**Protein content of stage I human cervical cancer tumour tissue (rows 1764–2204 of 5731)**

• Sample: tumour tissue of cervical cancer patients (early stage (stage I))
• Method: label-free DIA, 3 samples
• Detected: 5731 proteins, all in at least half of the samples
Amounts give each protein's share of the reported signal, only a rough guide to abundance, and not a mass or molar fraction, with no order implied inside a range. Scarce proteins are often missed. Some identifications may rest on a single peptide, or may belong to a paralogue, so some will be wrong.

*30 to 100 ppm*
• A2ML1
• ABHD10
• ACAA1
• ACAT2
• ACOT7
• ACTR1B
• ADK
• ADPRS
• ADRM1
• AGPAT5
• AHCYL1
• AHNAK2
• AIMP2
• AIP
• AKR1C1
• AKR1C2
• AKR1C3
• ALAD
• ALDH4A1
• ALOX5AP
• ANK3
• AOC3
• AP1M1
• AP2S1
• APOL1
• APOOL
• ARF5
• ARFIP1
• ARHGEF1
• ARHGEF7
• ARL1
• ARMC10
• ATAD3A
• ATP6V1D
• ATP6V1F
• ATP6V1H
• ATXN2L
• BAG2
• BAK1
• BDH2
• BICD2
• BLMH
• BRAT1
• BRD3
• BRK1
• BUD31
• BZW1
• C11orf54
• C1S
• C6
• CA5B
• CAMK2D
• CARS1
• CBFB
• CD2AP
• CD46
• CDH13
• CDH3
• CDK5RAP3
• CDKN2A
• CDV3
• CELF1
• CHCHD3
• CHMP2B
• CHMP4B
• CHORDC1
• CIAO3
• CISD2
• CLCA4
• CLEC3B
• CLINT1
• CLNS1A
• CLPP
• CMA1
• CMBL
• COA3
• COASY
• COLGALT1
• COPS3
• COPS6
• COQ9
• COX20
• CPA3
• CPNE1
• CSRP2
• CTBP2
• CTSC
• CTSS
• CXADR
• DARS2
• DBN1
• DCXR
• DDAH1
• DDAH2
• DENR
• DERA
• DERL1
• DERPC
• DKC1
• DNAH14
• DNAJC13
• DNAJC9
• DNASE2
• DNMT1
• DNPH1
• DST
• DTD1
• DUSP3
• DYNC1I2
• DYNC1LI1
• EEA1
• EEF1E1
• EI24
• EIF2AK2
• EIF2B3
• EIF3D
• EIF3J
• EIF4B
• EIF4E
• EMD
• EML2
• ENO2
• ENSG00000073921
• ENSG00000079308
• ENSG00000100813
• ENSG00000101557
• ENSG00000109971
• ENSG00000111664
• ENSG00000114867
• ENSG00000114902
• ENSG00000129116
• ENSG00000138668
• ENSG00000159403
• ENSG00000161513
• ENSG00000168477
• ENSG00000176087
• ENSG00000184470
• ENSG00000196642
• ENSG00000198832
• ENSG00000215910
• ENSG00000254692
• EPCAM
• ESRP1
• EVPL
• EXOC5
• EXOSC2
• FAF2
• FAM120A
• FAM135A
• FAM186B
• FAM83H
• FAM98B
• FARSA
• FBLIM1
• FBN1
• FBP1
• FBXW9
• FCER1G
• FERMT2
• FIS1
• FKBP11
• FLNC
• FLOT1
• FLOT2
• FUCA1
• FXR1
• GAA
• GALM
• GALT
• GAR1
• GCA
• GFPT1
• GLG1
• GLIPR2
• GLTP
• GNA11
• GNA13
• GNAS
• GOLGA7
• GOLPH3
• GON7
• GRN
• GRPEL1
• GSDMD
• GUK1
• H6PD
• HACL1
• HARS1
• HBS1L
• HDAC6
• HDGFL3
• HEXA
• HLA-DMB
• HLA-DPB1
• HLA-DQA1
• HM13
• HOOK1
• HPCAL1
• HSPA4L
• HTATIP2
• IARS2
• ICAM1
• IDH3B
• IGHV3-49
• IGHV6-1
• IGLV2-18
• IGLV2-8
• IGLV3-19
• IKBKG
• IMPA1
• INTS4
• IRF2BP1
• ISYNA1
• ITGAM
• ITGB4
• ITGB6
• KDM1A
• KIF5B
• KPNA6
• LAD1
• LAMB2
• LAMB3
• LAMTOR1
• LAMTOR2
• LANCL1
• LARP1
• LGMN
• LIMA1
• LIN7C
• LONP1
• LPCAT3
• LRPAP1
• LRRC1
• LSM1
• LSM6
• LUC7L
• LUC7L3
• MACROH2A2
• MAD1L1
• MAP2K1
• MARS1
• MAT2B
• MBNL1
• MDK
• ME2
• METAP1
• METTL1
• METTL14
• MFF
• MICAL1
• MIEN1
• MNDA
• MPDU1
• MRGPRF
• MRTO4
• MTA2
• MUC5AC
• MYADM
• MYLK
• NADK2
• NDUFA11
• NDUFA5
• NDUFB10
• NDUFB3
• NDUFB5
• NDUFS4
• NDUFS5
• NDUFS6
• NDUFV3
• NECAP1
• NECAP2
• NEDD8
• NENF
• NES
• NHP2
• NID2
• NIT1
• NME3
• NMES1
• NMI
• NMT1
• NOMO2/NOMO3
• NOP56
• NRDC
• NUBP1
• NUCKS1
• NUP50
• NUP62
• NUP93
• OAT
• OSBP
• PACSIN2
• PAFAH1B3
• PARP10
• PARP9
• PBK
• PCMT1
• PCNP
• PDS5A
• PDS5B
• PDXDC1
• PEF1
• PEPD
• PGM3
• PIGR
• PIN1
• PLAA
• PLD3
• PLEKHA5
• PLGRKT
• PLPBP
• PMPCB
• PMVK
• PNPO
• POGLUT3
• PPIH
• PPME1
• PPP1R14B
• PPP1R2
• PPP2R2A
• PPP3CA
• PRAF2
• PRKRA
• PRMT5
• PRPF6
• PRPSAP2
• PRXL2A
• PSIP1
• PSMB6
• PSMC4
• PSMD1
• PSPC1
• PTBP3
• PTGR1
• PTPN1
• PTPN2
• PURA
• RAB13
• RAB25
• RAB5A
• RAB9A
• RAE1
• RANBP2
• RANGAP1
• RBBP9
• RBM17
• RBM25
• RBMS1
• RBPMS
• RDH11
• RECK
• RFT1
• RHOG
• RIGI
• RPA1
• RPL31
• RPRD1B
• SAP18
• SCAMP2
• SCAMP4
• SCFD1
• SEC23A
• SEC23IP
• SEC24C
• SEC24D
• SEPTIN10
• SEPTIN6
• SERPINA4
• SERPINA6
• SF3B5
• SGPL1
• SH3GLB2
• SHTN1
• SKIC8
• SLC12A6
• SLC3A2
• SLFN5
• SLIRP
• SMARCC2
• SNTB2
• SNX12
• SPAG7
• SPARC
• SPRR2D/SPRR2B
• SQSTM1
• SRP72
• SRRM1
• SS18
• SSR1
• STAM
• STAT5B
• STK24
• STRN4
• STX12
• SUPT5H
• SWAP70
• SYMPK
• TBRG4
• TCEA1
• TCOF1
• TECR
• TGFB1I1
• THAP11
• TIA1
• TIMM8A
• TIPRL
• TM9SF3
• TMCO1
• TMED2
• TMEM165
• TMEM258
• TMEM33
• TNFAIP2
• TOM1
• TOR3A
• TPD52L1
• TRA2A
• TRAPPC1
• TRAPPC4
• TSFM
• TSNAX
• TSR1
• TSTD1
• TUFT1
• TXN2
• UBA7
• UBAP2L
• UBFD1
• UBXN4
• UFC1
• UFD1
• UGDH
• UQCRB
• UQCRQ
• URM1
• USP7
• VAMP8
• VAPB
• VKORC1
• WDR74
• ZRANB2